**SLC26A2 (Sulfate transporter), Homo sapiens**

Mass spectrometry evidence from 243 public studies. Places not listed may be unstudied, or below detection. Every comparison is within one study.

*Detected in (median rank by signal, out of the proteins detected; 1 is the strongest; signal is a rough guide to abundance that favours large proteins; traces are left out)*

  stool	no. 180 of 370 (1 study)
  meningioma	no. 450 of 2100 (1 study)
  3D intestinal model	no. 340 of 1100 (1 study)
  A375R cells	no. 900 of 5600 (1 study)
  colon goblet cells	no. 1000 of 6800 (1 study)
  JHOC-5 cells	no. 1000 of 6900 (2 studies, 670 to 1300)
  feces	no. 320 of 610 (1 study)
  granulosa cells	no. 850 of 4000 (4 studies, 520 to 3900)
  IGROV1 cells	no. 1000 of 5200 (1 study)
  A375 cells	no. 1200 of 5900 (14 studies, middle half 1000 to 1800)
  3D intestinal model (Homo sapiens with Entamoeba histolytica)	no. 600 of 1200 (1 study)
  ovarian clear cell carcinoma cells	no. 1500 of 6100 (1 study)
  MDA-MB-435 cells	no. 890 of 2000 (1 study)
  A549 cells (Homo sapiens with Human adenovirus C serotype 5)	no. 1500 of 5600 (1 study)
  low-grade serous ovarian carcinoma cell lines	no. 1600 of 5500 (1 study)
  low-grade serous ovarian cancer cells	no. 1300 of 3400 (1 study)
  ovarian tumor	no. 1800 of 6400 (1 study)
  Caco-2 cells	no. 1600 of 4900 (4 studies, 1100 to 3400)
  renal proximal tubular epithelial cells (Homo sapiens with BK polyomavirus)	no. 2000 of 7500 (1 study)
  renal proximal tubular epithelial cells	no. 2100 of 7500 (1 study)
  MD55A3 cells	no. 2100 of 7700 (1 study)
  LN-229 cells	no. 1300 of 2900 (1 study)
  colon	no. 1800 of 5600 (2 studies, 1500 to 2200)
  colon mucosa	no. 1500 of 3700 (4 studies, 1100 to 2000)
  ascending colon	no. 1200 of 2300 (1 study)
  diffuse intrinsic pontine glioma cells	no. 1600 of 3800 (1 study)
  intracellular in epithelial cells (Pseudomonas aeruginosa with Homo sapiens)	no. 1700 of 4200 (1 study)
  MCF-7 cells	no. 2300 of 7200 (5 studies, 1400 to 3500)
  RERF-LC-KJ cells	no. 1700 of 3300 (1 study)
  sperm	no. 2100 of 5000 (3 studies, 950 to 2700)
  EA.hy926 cells	no. 2700 of 7900 (2 studies, 2000 to 3300)
  A549-ACE2 cells (Homo sapiens with Severe acute respiratory syndrome-related coronavirus)	no. 2300 of 5700 (1 study)
  placental villi (Homo sapiens with Zika virus)	no. 1800 of 3200 (1 study)
  giant cell tumor of bone cells	no. 2700 of 7000 (1 study)
  Panc-1 cells	no. 2700 of 6600 (5 studies, 1400 to 3600)
  placental villi	no. 1900 of 3200 (1 study)
  adrenal gland	no. 2600 of 6300 (3 studies, 2300 to 3900)
  D283 Med cells	no. 3300 of 9600 (1 study)
  CuFi-5 cells	no. 2000 of 3700 (1 study)
  nasal epithelium ALI culture	no. 2200 of 4300 (1 study)
  nasal epithelium ALI culture (Homo sapiens with Severe acute respiratory syndrome coronavirus 2)	no. 2300 of 4300 (1 study)
  A549-ACE2 cells (Homo sapiens with Severe acute respiratory syndrome coronavirus 2)	no. 2700 of 6000 (2 studies, 2600 to 2700)
  Calu-3 cells	no. 3000 of 7400 (1 study)
  CaOV3 cells	no. 2500 of 5000 (1 study)
  DU145 cells	no. 2800 of 6000 (1 study)
  pancreatic duct-like organoids	no. 2200 of 3900 (1 study)
  craniopharyngioma	no. 2200 of 3600 (1 study)
  A549 cells (Homo sapiens with Influenza A virus)	no. 3300 of 8600 (1 study)
  Caki-2 cells	no. 2100 of 3300 (1 study)
  astrocytes (Homo sapiens with Human immunodeficiency virus 1 with Severe acute respiratory syndrome coronavirus 2)	no. 2700 of 5600 (1 study)
  SK-OV-3 cells	no. 2600 of 4900 (2 studies, 2200 to 3000)
  hepatocyte-like cells	no. 2100 of 3300 (1 study)
  kidney tubular epithelial cells	no. 3600 of 9200 (1 study)
  AsPC-1 cells	no. 3000 of 6700 (1 study)
  astrocytes (Homo sapiens with Severe acute respiratory syndrome coronavirus 2)	no. 2800 of 5600 (1 study)
  RPE1 cells	no. 2700 of 5100 (2 studies, 2100 to 3300)
  SKOV3-IP1 cells	no. 3000 of 6300 (1 study)
  proximal tubular epithelial cells	no. 3100 of 6400 (1 study)
  astrocytes	no. 2900 of 5600 (1 study)
  A549-ACE2 cells	no. 3000 of 6000 (2 studies, 3000 to 3100)
  MelJuSo cells	no. 2800 of 5000 (2 studies, 1700 to 3900)
  Ishikawa cells	no. 2500 of 3900 (1 study)
  PC-3 cells	no. 3200 of 6500 (2 studies, 2500 to 3900)
  Caco-2 cells (Homo sapiens with Severe acute respiratory syndrome coronavirus 2)	no. 2900 of 5200 (3 studies, 1600 to 3300)
  HT-1080 cells	no. 3800 of 8900 (1 study)
  iPSC-derived cardiomyocytes	no. 3200 of 6300 (2 studies, 3000 to 3400)
  A673 cells	no. 3100 of 5900 (2 studies, 2400 to 3800)
  MDA-MB-231 cells	no. 3700 of 8300 (2 studies, 2800 to 4600)
  Calu-3 cells (Homo sapiens with Severe acute respiratory syndrome coronavirus 2)	no. 3500 of 7400 (2 studies, 3100 to 4000)
  NCI-H2030 cells	no. 3100 of 5600 (2 studies, 2800 to 3400)
  nasal mucosa	no. 2600 of 4000 (1 study)
  WM239A cells	no. 3600 of 7200 (1 study)
  bone marrow mesenchymal stem cells	no. 3600 of 7100 (1 study)
  LM2 cells	no. 3700 of 7400 (1 study)
  N/TERT-1 keratinocytes	no. 3600 of 6900 (1 study)
  hTERT RPE-1 cells	no. 3900 of 7800 (2 studies, 3300 to 4500)
  K029A cells	no. 3500 of 6300 (1 study)
  osteoblasts	no. 3700 of 7100 (1 study)
  GSC456 glioblastoma stem cells	no. 3700 of 7000 (1 study)
  A549-hACE2 cells (Homo sapiens with Severe acute respiratory syndrome coronavirus 2)	no. 3600 of 6700 (1 study)
  articular chondrocytes	no. 3800 of 7200 (1 study)
  A549 cells (Homo sapiens with Influenza B virus)	no. 3300 of 5300 (1 study)
  VCaP cells	no. 3600 of 6300 (2 studies, 3100 to 4100)
  SK-MEL-2 cells	no. 3700 of 6600 (1 study)
  A549-hACE2 cells	no. 3800 of 6700 (1 study)
  mesangial cells	no. 3900 of 6800 (1 study)
  HepG2 cells	no. 4400 of 8200 (3 studies, 3100 to 5800)
  PEO1 cells	no. 3800 of 6300 (1 study)
  colorectal tumor	no. 4900 of 10000 (1 study)
  A549 cells	no. 4300 of 7500 (10 studies, middle half 4000 to 5200)
  IMR-90 cells	no. 4400 of 7500 (1 study)
  MCF10A cells	no. 4200 of 6800 (6 studies, 2400 to 4700)
  HUVEC-CS cells	no. 4000 of 5900 (1 study)
  glioma stem cells	no. 4800 of 8500 (2 studies, 4700 to 4800)
  NCI-H1568 cells	no. 4400 of 7200 (1 study)
  NCI-H292 cells	no. 4000 of 6000 (1 study)
  MV4-11 cells	no. 4400 of 7000 (2 studies, 4200 to 4600)
  umbilical vein endothelial cells	no. 4400 of 6700 (1 study)
  U2OS cells	no. 5000 of 8700 (3 studies, 2400 to 5700)
  colon organoids	no. 4500 of 6800 (1 study)
  transplanted colon organoids	no. 4500 of 6700 (1 study)
  HMC3 cells	no. 4900 of 8200 (1 study)
  NCI-H660 cells	no. 5300 of 9500 (1 study)
  SK-MEL-28 cells	no. 5800 of 11000 (1 study)
  blood outgrowth endothelial cells	no. 5100 of 8300 (1 study)
  osteosarcoma cells	no. 4700 of 7100 (1 study)
  Jurkat cells	no. 4900 of 7500 (1 study)
  SH-SY5Y cells	no. 5500 of 9400 (1 study)
  T24 cells	no. 5000 of 7700 (2 studies, 3100 to 6800)
  HCT116 cells	no. 5400 of 8700 (2 studies, 4500 to 6300)
  iPSC-derived retinal pigment epithelium	no. 5100 of 7600 (1 study)
  HEK293T cells	no. 5400 of 8500 (5 studies, 3300 to 6200)
  iPSC-derived astrocytes (Homo sapiens with JC polyomavirus)	no. 5200 of 7600 (1 study)
  HEK293 cells	no. 5600 of 8900 (5 studies, 5000 to 7300)
  cardiac endothelial cells	no. 5600 of 8400 (1 study)
  iPSC-derived macrophages	no. 5900 of 9100 (1 study)
  COR-L24 cells	no. 5700 of 8500 (1 study)
  T-REx-293 cells	no. 5900 of 8900 (1 study)
  aortic endothelial cells	no. 5900 of 8600 (1 study)
  LNCaP cells	no. 6000 of 8800 (1 study)
  prostate cancer cells	no. 6300 of 9600 (1 study)
  lentoid bodies	no. 6000 of 8700 (1 study)
  MDA-MB-468 cells	no. 7500 of 11000 (1 study)

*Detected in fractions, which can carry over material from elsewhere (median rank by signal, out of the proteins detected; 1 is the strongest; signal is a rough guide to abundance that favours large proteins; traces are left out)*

  Caco-2 cells, membranes	no. 43 of 2600 (1 study)
  PANC-1 cells, cell surface	no. 150 of 1400 (1 study)
  T128 cells, cell surface	no. 230 of 2800 (1 study)
  REH cells, cell surface	no. 250 of 2300 (1 study)
  PANC-1 cells, extracellular vesicles	no. 260 of 2500 (1 study)
  HF-TERT fibroblasts, cell surface (Homo sapiens with human cytomegalovirus)	no. 240 of 1700 (1 study)
  Caco-2 cells, extracellular vesicles	no. 240 of 1700 (1 study)
  amniotic fluid, extracellular vesicles	no. 520 of 4100 (2 studies, 260 to 780)
  RL95-2 cells, extracellular vesicles	no. 330 of 1400 (1 study)
  HFFF-TERT fibroblasts, cell surface	no. 380 of 1900 (2 studies, 320 to 460)
  pancreatic stellate cells, cell surface	no. 380 of 1800 (1 study)
  plasma cells, cell surface	no. 600 of 3500 (1 study)
  OVCAR-8 cells, cell surface	no. 370 of 1300 (1 study)
  SH-SY5Y cells, cell surface	no. 560 of 2300 (1 study)
  KOPN-8 cells, cell surface	no. 540 of 2100 (1 study)
  AMO-1 cells, cell surface	no. 680 of 3400 (1 study)
  Ewing sarcoma xenograft tumors, plasma membrane (Homo sapiens with Mus musculus)	no. 540 of 1800 (1 study)
  RS4;11 cells, cell surface	no. 670 of 2600 (1 study)
  PNT2 cells, membranes	no. 830 of 3000 (1 study)
  MM.1S cells, cell surface	no. 870 of 2900 (1 study)
  RPMI 8226 cells, cell surface	no. 980 of 3400 (1 study)
  A549 cells, early endosomes (Homo sapiens with Influenza A virus)	no. 1500 of 7400 (1 study)
  A549 cells, late endosomes (Homo sapiens with Influenza A virus)	no. 1700 of 7200 (1 study)
  glioblastoma cells, mitochondria-associated membranes	no. 2200 of 7500 (1 study)

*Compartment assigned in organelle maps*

  plasma membrane	U2OS cells, HCC827 cells, NCI-H322 cells, U251 cells, HEK293 cells, CFBE41o- cells, A549 cells

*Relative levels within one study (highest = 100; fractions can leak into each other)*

  ovary cancer cell lines 100, skin cancer cell lines 99, biliary tract cancer cell lines 86, endometrium cancer cell lines 77, down to haematopoietic and lymphoid cancer cell lines 17
  HCC1569 cells 100, HCC1937 cells 32, BT-549 cells 27, HCC1187 cells 25, down to MCF7 cells 16
  HCC38 cells 100, MDA-MB-157 cells 94, CAL-51 cells 93, T47D cells 59, down to HCC1419 cells 29
  HCC1599 cells 100, HCC1937 cells 29, MDA-MB-231 cells 26, BT-549 cells 25, down to MDA-MB-453 cells 21
  REH cells cell surface 100, KOPN-8 cells cell surface 35, RS4;11 cells cell surface 25, SEM cells cell surface 23, down to BV-173 cells cell surface 7
  A375 cells 100, G-361 cells 20, SK-MEL-3 cells 15, SH-4 cells 12, down to RPMI-7951 cells 3
  COG-LL-355h cells 100, REH cells 69, CCRF-HSB-2 cells 67, NALM-16 cells 65, down to ALL-SIL cells 38
  Caco-2 cells membranes 100, PNT2 cells membranes 9
  RPE1 cells 100, U2OS cells 29, HEK293T cells 21, HCT116 cells 15
  SK-MEL-2 cells 100, NCI-H2030 cells 67, NCI-H1975 cells 33, LPS141 cells 26, down to K562 cells 10
  PANC-1 cells 100, AsPC-1 cells 35, MIA PaCa-2 cells 1
  IGROV1 cells 100, JHOC-5 cells 76, SK-OV-3 cells 40, CaOV3 cells 33, down to A2780 cells 1
  fractions of MDA-MB-231 cells: large extracellular vesicles 100, motile vesicles 53, small extracellular vesicles 42, blebbisomes 35

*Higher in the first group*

  CR-1-31-B (10 nM, 36 h) vs DMSO, in human A375 melanoma cells: 1.6× (n=4)
  dexamethasone (1 µM, 48 h) vs untreated, in human A549 lung adenocarcinoma cells: 3.8× (n=4)
  adrenocortical tumour vs normal adrenal tissue, in adrenal gland tissue from children: 3× (n=32)
  differentiated cells vs stem cells, in differentiated epithelial cells of human colon organoids grown in vitro vs stem cells of human colon organoids grown in vitro: 2.9× (n=3)
  1% O2 vs 20% O2 for 7 days, in primary human coronary artery endothelial cells cultured for 7 days: 3.2× (n=5)
  Torin plus ATR inhibitor vs Torin alone, in cultured human cells (FamB set): 1.6× (n=4)
  STM METTL3 inhibitor vs DMSO, in secreted proteins in conditioned medium of cultured human cells: 1.5× (n=4)
  5 µM FRB56 vs untreated, in patient-derived GNS166 glioma stem cells cultured as adherent neural stem cell cultures: 1.6× (n=4)
  LYSET knockout vs wild type, in lysosomes purified from human HEK293T cells: 5.9× (n=3)
  Torin2 (24 h) vs DMSO, in human HMC3 microglial cells: 3.4× (n=3)
  induced hepatocytes vs iPSCs, both control, in induced hepatocytes differentiated from human iPSCs in culture vs human induced pluripotent stem cells: quantified only in iHep control (n=5)
  day 1 vs day 0 of neuronal differentiation, in H9 human embryonic stem cells differentiating into induced neurons by NGN2 induction: 1.5× (n=2)
  day 2 vs day 0 of neuronal differentiation, in H9 human embryonic stem cells differentiating into induced neurons by NGN2 induction: 1.9× (n=2)
  day 4 vs day 0 of neuronal differentiation, in H9 human embryonic stem cells differentiating into induced neurons by NGN2 induction: 2.3× (n=2)
  day 6 vs day 0 of neuronal differentiation, in H9 human embryonic stem cells differentiating into induced neurons by NGN2 induction: 2.2× (n=2); this study has 3 more such comparisons
  day 17 of differentiation vs day 0, in human induced pluripotent stem cells differentiated into keratinocytes in culture: 2.3× (n=5)
  day 7 of differentiation vs day 0 iPSCs, in human Ff-I01 iPSCs differentiated into hepatocyte-like cells in 2D culture: 1.6× (n=3)
  day 9 of differentiation vs day 0 iPSCs, in human Ff-I01 iPSCs differentiated into hepatocyte-like cells in 2D culture: 2.5× (n=3)
  day 11 of differentiation vs day 0 iPSCs, in human Ff-I01 iPSCs differentiated into hepatocyte-like cells in 2D culture: 2.6× (n=3)
  day 13 of differentiation vs day 0 iPSCs, in human Ff-I01 iPSCs differentiated into hepatocyte-like cells in 2D culture: 5.4× (n=3); this study has 2 more such comparisons
  pitavastatin (24 h) vs DMSO, in BRAF-inhibitor resistant cells, in human K029A melanoma cells: 2.3× (n=3)
  chronic BRAF-inhibitor resistant vs parental, both DMSO-treated, in human K029A melanoma cells: 15× (n=3)
  pitavastatin (24 h) vs DMSO, in LacZ-expressing cells, in chronically BRAF-inhibitor adapted human K029A melanoma cells: 1.5× (n=3)
  10 nM R1881 vs ethanol vehicle, in human LNCaP cells grown in charcoal-stripped serum medium: 1.6× (n=3)
  TGF-β1 (10 days) vs untreated, in human MCF10A cells: 2.4× (n=2)
  palbociclib (7 days) vs DMSO, in serum-containing medium, in human MDA-MB-231 breast cancer cells: 1.5× (n=2)
  palbociclib (7 days) vs DMSO, serum-free medium for the last 24 h, in human MDA-MB-231 breast cancer cells: 1.3× (n=3)
  doxycycline-induced CTTN knockdown vs uninduced, in Mel-167 circulating melanoma tumor cell line with doxycycline-inducible CTTN shRNA: 1.9× (n=3)
  RMC-7977 (168 h) vs DMSO, in human PANC-1 pancreatic cancer cells: 1.6× (n=3)
  500 nM brequinar (7 days) vs DMSO, in human PaTu-8902 pancreatic cancer cells: 1.4× (n=3)
  5 uM brequinar (7 days) vs DMSO, in human PaTu-8902 pancreatic cancer cells: 2.8× (n=3)
  5 uM brequinar (24 h) vs DMSO, in human PaTu-8988T pancreatic cancer cells: 1.6× (n=3)
  palbociclib alone (enlarged) vs palbociclib plus Torin1 for 6 days, in human RPE1 cells arrested in G1 with palbociclib: 1.5× (n=3)
  CTCF degradation by IAA (48 h) vs untreated, in human SEM B-cell acute lymphoblastic leukemia cells carrying an auxin-inducible degron on CTCF: 1.3× (n=3)
  hypoxia vs normoxia, both at pH 7.4, in human SW1222 colorectal cancer cells: 2.1× (n=3)
  1 nM R1881 for 14 h vs DMSO, in human VCaP prostate cancer cells after 2 days in hormone-deprived medium: 3.3× (n=3)
  1 nM R1881 for 28 h vs DMSO, in human VCaP prostate cancer cells after 2 days in hormone-deprived medium: 8.3× (n=3)

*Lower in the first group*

  auranofin vs untreated control, in human A375 melanoma cells: 2× (n=3)
  A922500 (DGAT1 inhibitor, 72 h) vs untreated, in human A375 melanoma cells: 1.6× (n=3)
  NS1 G184R vs NS1 G184 virus (dsRNA-binding mutant, F103/M106 background), in human A549 cells: 1.5× (n=6)
  doxycycline-induced EWSR1-FLI1 knockdown vs untreated, in human A673 Ewing sarcoma cells with doxycycline-inducible EWSR1-FLI1 shRNA: 2.5× (n=3)
  term vs second trimester gestation, in extracellular vesicles isolated from human amniotic fluid: 3.1× (n=6)
  Crohn's disease affected area vs control, in ascending colon biopsies from pediatric patients: 2.6× (n=32)
  BT-549 triple-negative breast cancer cells vs non-tumorigenic MCF-10A cells, in human BT-549 breast cancer cells vs human MCF-10A breast epithelial cells: 6.4× (n=9)
  colon tumour vs non-tumour mucosa, in extracellular vesicles isolated from the interstitium of human colon tissue: 9.3× (n=10)
  primary colorectal carcinoma vs normal adjacent mucosa, in colon tissue of patients with metastatic colorectal cancer: 6.1× (n=4)
  colorectal cancer tumor vs adjacent normal tissue, in colon tissue from colorectal cancer patients: 7.5× (n=45)
  inflamed Crohn's disease vs non-IBD control, in colon mucosa from surgical resections of humans: 6.3× (n=8)
  p62 knockdown vs control shRNA, in cultured human cancer cells carrying mutant p53 R273H: 2.1× (n=2)
  p53 and p62 double knockdown vs control shRNA, in cultured human cancer cells carrying mutant p53 R273H: 1.8× (n=2)
  covalent PIN1 inhibitor CL41 vs DMSO, in cultured human cells: 1.6× (n=2)
  late basophilic stage vs proerythroblast/early basophilic stage, in FACS-sorted erythroid cells from in vitro differentiation of human CD34+ hematopoietic stem and progenitor cells: 1.7× (n=4)
  polychromatophilic stage vs late basophilic stage, in FACS-sorted erythroid cells from in vitro differentiation of human CD34+ hematopoietic stem and progenitor cells: 2.3× (n=4)
  orthochromatic stage vs polychromatophilic stage, in FACS-sorted erythroid cells from in vitro differentiation of human CD34+ hematopoietic stem and progenitor cells: 14× (n=4)
  doxycycline-induced EWSR1-ERG knockdown vs untreated, in human EW-3 Ewing sarcoma cells with doxycycline-inducible EWSR1-ERG shRNA: 2.1× (n=3)
  invasive carcinoma vs FOXJ1-negative epithelium, in laser-microdissected epithelial cells from human fallopian tube lesions and high-grade serous carcinoma: 1.7× (n=6)
  HNF4A DNA-binding domain deletion vs wild type, at day 16, in immature hepatocytes (day 16 of differentiation) derived from human embryonic stem cells: quantified only in Day 16 WT (n=4)
  10 µM DUBTAC A1 (48 h) vs DMSO, in human Huh7 cells: 2.7× (n=3)
  iPSC 201B7 vs parental dermal fibroblasts, in human induced pluripotent stem cells 201B7 vs human dermal fibroblasts HDF1388 in culture: 1.5× (n=3)
  JC polyomavirus infection (day 21) vs mock infection, in small extracellular vesicles from the supernatant of human iPSC-derived astrocytes: 2× (n=4)
  JC polyomavirus infection (day 28) vs mock infection, in small extracellular vesicles from the supernatant of human iPSC-derived astrocytes: 2.3× (n=4)
  passage 0 vs day 17 of differentiation, in human induced pluripotent stem cells differentiated into keratinocytes in culture: 1.6× (n=5)
  pitavastatin plus GGPP vs pitavastatin alone, in BRAF-inhibitor resistant cells, in human K029A melanoma cells: 2.2× (n=3)
  differentiation day 3 (72 h) vs proliferating myoblasts (day -1), in immortalized human KM155C25 skeletal muscle satellite cells: 1.4× (n=3)
  differentiation day 4 (96 h) vs proliferating myoblasts (day -1), in immortalized human KM155C25 skeletal muscle satellite cells: 1.5× (n=3)
  LNCaP prostate cancer cells vs benign RWPE-1 cells, both in MEM, in human LNCaP prostate cancer cells vs human RWPE-1 benign prostate epithelial cells: 2× (n=3)
  long-term estrogen-deprived (LTED) vs parental, both serum-starved and unstimulated, in human MCF7 breast cancer cells: 32× (n=3)
  tamoxifen-resistant (TAMR) vs parental, both serum-starved and unstimulated, in human MCF7 breast cancer cells: 16× (n=3)
  tamoxifen-resistant (TAMR) cells with 4-hydroxytamoxifen vs parental cells in normal medium, in human MCF7 breast cancer cells: 15× (n=3)
  long-term estrogen deprivation vs parental regular medium, in human MCF7 breast cancer cells: 19× (n=3)
  MDA-MB-231 triple-negative breast cancer cells vs non-tumorigenic MCF-10A cells, in human MDA-MB-231 breast cancer cells vs human MCF-10A breast epithelial cells: 8.2× (n=9)
  CPYPP (10 µM, 24 h) vs untreated, in human MDA-MB-435 cells: 3× (n=2)
  doxycycline-induced CDS2 knockout vs DMSO vehicle, in human OMM2.5 uveal melanoma cells expressing Cas9 with a doxycycline-inducible CDS2 sgRNA: 1.6× (n=3)
  high-grade serous carcinoma vs endometrioid carcinoma, in freshly frozen ovarian tumour tissue from patients: 41× (n=10)
  day 3 vs day 0 of neuronal induction, 2D culture, in human ReNcell neural stem cells differentiated into neurons: 1.6× (n=2)
  day 8 vs day 0 of neuronal induction, 2D culture, in human ReNcell neural stem cells differentiated into neurons: 2.3× (n=2)
  day 18 vs day 0 of neuronal induction, 2D culture, in human ReNcell neural stem cells differentiated into neurons: 4.7× (n=2)
  day 3 vs day 0 of neuronal induction, 3D culture, in human ReNcell neural stem cells differentiated into neurons: 1.9× (n=2); this study has 2 more such comparisons
  doxycycline-induced EWSR1-FLI1 knockdown vs untreated, in human RH-1 Ewing sarcoma cells with doxycycline-inducible EWSR1-FLI1 shRNA: 2.1× (n=3)
  differentiated vs undifferentiated, wild type, in human SH-SY5Y neuroblastoma cells: quantified only in Undiff WT (n=3)
  500 nM decitabine vs untreated, in human SKOV3-IP1 ovarian cancer cells: 2.4× (n=3)
  MZ1-resistant vs parental, in human SUM159 breast cancer cells: quantified only in parental (n=4)
  acidic pH 6.4 vs pH 7.4, both in hypoxia, in human SW1222 colorectal cancer cells: 1.9× (n=3)
  CPSF6 knockdown vs non-silencing control, both at 37 °C, in human U-2 OS osteosarcoma cells: 1.7× (n=4)
  CPSF6 knockdown vs non-silencing control, both at 32 °C, in human U-2 OS osteosarcoma cells: quantified only in control 32 °C (n=4)
  CPSF6 knockdown vs non-silencing control, both at 39 °C, in human U-2 OS osteosarcoma cells: 1.6× (n=4)
  TBXT-inhibiting DARPin D4 vs control DARPin E3_5, both with non-targeting sgRNA, in human UM-Chor1 chordoma cells expressing Cas9: 2.3× (n=3)
  TBXT-inhibiting DARPin D4 vs control DARPin E3_5, both with IGFBP3 knockout, in human UM-Chor1 chordoma cells expressing Cas9: 2.6× (n=3)

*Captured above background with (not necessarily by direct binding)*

  CAR-BirA BioID vs control construct, in streptavidin pull-downs from human 16HBE bronchial epithelial cells: quantified only in CAR-BirA (n=4)
  wild-type KRAS PhastID pull-down vs no-bait control, in PhastID proximity-labeling streptavidin pull-downs from human A549 cells: quantified only in KRAS WT bait (n=3)
  KRAS G12C PhastID pull-down vs no-bait control, in PhastID proximity-labeling streptavidin pull-downs from human A549 cells: quantified only in KRAS G12C bait (n=3)
  KRAS G12D PhastID pull-down vs no-bait control, in PhastID proximity-labeling streptavidin pull-downs from human A549 cells: quantified only in KRAS G12D bait (n=3)
  CD9-TurboID vs cytosolic TurboID, 30 min biotin, in streptavidin pull-downs of biotinylated proteins from CD9-knockout human A549 lung epithelial cells: quantified only in CD9 uninfected 30 min (n=3)
  CD9-TurboID vs cytosolic TurboID, 60 min biotin, in streptavidin pull-downs of biotinylated proteins from CD9-knockout human A549 lung epithelial cells: quantified only in CD9 uninfected 60 min (n=3)
  CD9-TurboID vs cytosolic TurboID, 240 min biotin, in streptavidin pull-downs of biotinylated proteins from CD9-knockout human A549 lung epithelial cells: quantified only in CD9 uninfected 240 min (n=3)
  Kir2.1 wild-type BioID vs transmembrane control BioID, in BirA*-FLAG bait BioID streptavidin pull-downs from human Flp-In T-REx 293 cells: quantified only in Kir2.1 WT (n=3)
  TurboID-CFTR WT pull-down vs non-transfected cells, in streptavidin pull-downs of biotinylated proteins from human HEK293 cells: quantified only in TurboID-CFTR WT (n=4)
  biotinylated glycoproteins vs non-biotinylated background, parental cells, in cell surface of human 293T cells: 480× (n=4)
  with hydroxylamine vs without hydroxylamine, in acyl-biotin exchange pull-downs from human HEK293T cells: quantified only in with hydroxylamine (n=2)
  TurboID-TMEM120A vs TurboID-NES, in streptavidin pull-downs from ER membrane fractions of human HEK293T cells treated with oleic acid: 7.2× (n=3)
  TYK2-TurboID vs TurboID-GFP-NES, both with IFN-α2 for 20 min, in streptavidin pull-downs of biotinylated proteins from human MRC-5/hTERT lung fibroblasts expressing TurboID fusions: quantified only in TYK2 20 min (n=3)
  surface-biotinylated capture vs control capture, hypoxia, in streptavidin pull-downs from patient-derived glioblastoma culture U3017MG: quantified only in Surface hypoxia (n=3)
  basolateral biotinylated pull-down vs non-biotinylated background, in NeutrAvidin pull-downs from polarized human T84 cell monolayers on transwell inserts: 5× (n=4)

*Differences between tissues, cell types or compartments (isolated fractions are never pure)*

  immortalized HCMEC/D3 cells vs primary HBMVEC, in Homo sapiens: 2.2× higher (n=3)
  30,000 g pellet vs 10,000 g pellet, in extracellular vesicles from conditioned medium of human Jurkat cells: 2.1× higher (n=3)
  100,000 g pellet vs 10,000 g pellet, in extracellular vesicles from conditioned medium of human Jurkat cells: 3.4× higher (n=3)
  KURAMOCHI vs CAOV3 cells, in Homo sapiens: 6× lower (n=6)

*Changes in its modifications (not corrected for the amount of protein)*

  S12 phosphorylation (P50443): CT45 siRNA vs control siRNA, carboplatin, in human 59M ovarian cancer cells: 2.5× higher (n=4)
  S12 phosphorylation (P50443): hydrocortisone (2.75 µM, 48 h) vs vehicle, in human H1944 lung adenocarcinoma cells grown after hormone deprivation: 3.9× higher (n=3)
  S12 phosphorylation (P50443): long-term estrogen-deprived (LTED) vs parental, both serum-starved and unstimulated, in human MCF7 breast cancer cells: 56× lower (n=3)
  S12 phosphorylation (P50443): tamoxifen-resistant (TAMR) vs parental, both serum-starved and unstimulated, in human MCF7 breast cancer cells: 6.2× lower (n=3)
  S12 phosphorylation (P50443): additional 10% serum (10 min) vs untreated, in human SU-DHL-4 cells: 34× higher (n=4)
  S12 phosphorylation (P50443): MRTX1257 (24 h) vs DMSO, in human SW837 colorectal cancer cells: 1.4× higher (n=4)
  S12 and/or S16 phosphorylation (P50443): 2 µM rosiglitazone vs solvent control, in differentiated human SGBS adipocytes at day 12: quantified only in solvent (n=4)
  S12 and/or S16 phosphorylation (P50443): differentiated adipocytes (solvent) vs preadipocytes, in differentiated human SGBS adipocytes at day 12 vs human SGBS preadipocytes: quantified only in solvent (n=4)
  S16 phosphorylation (P50443): CT45 siRNA vs control siRNA, carboplatin, in human 59M ovarian cancer cells: 2.1× higher (n=4)
  S16 phosphorylation (P50443): 10% serum (10 min) vs untreated, in human cardiac myocytes (HCM) in culture: 30× higher (n=4)
  S16 phosphorylation (P50443): hydrocortisone (2.75 µM, 48 h) vs vehicle, in human H1944 lung adenocarcinoma cells grown after hormone deprivation: 3.6× higher (n=3)
  S16 phosphorylation (P50443): long-term estrogen-deprived (LTED) vs parental, both serum-starved and unstimulated, in human MCF7 breast cancer cells: 11× lower (n=3)
  S16 phosphorylation (P50443): tamoxifen-resistant (TAMR) vs parental, both serum-starved and unstimulated, in human MCF7 breast cancer cells: 6.8× lower (n=3)
  S16 phosphorylation (P50443): 10 µM ALGERNON (72 h) vs untreated, in human U251 glioblastoma cells: 1.6× lower (n=4)
  S36 phosphorylation (P50443): MRTX1257 (72 h) vs DMSO, in human NCI-H358 lung cancer cells: 1.8× higher (n=4)
  S36 phosphorylation (P50443): brigatinib (2.5 µM, 24 h) vs untreated, in human OVCAR-8 ovarian cancer cells: 2.4× lower (n=3)
  S36 phosphorylation (P50443): DYRK1B-SFB overexpression (doxycycline, 36 h) vs DYRK1B control line, in human RPE1 epithelial cells: 1.6× higher (n=2)
  S36 phosphorylation (P50443): 4 days vs 0 min of differentiation, in human pluripotent stem cells differentiating into cerebral organoids: 2.8× higher (n=4)
  S36 phosphorylation (P50443): 8 days vs 0 min of differentiation, in human pluripotent stem cells differentiating into cerebral organoids: 2.1× higher (n=4)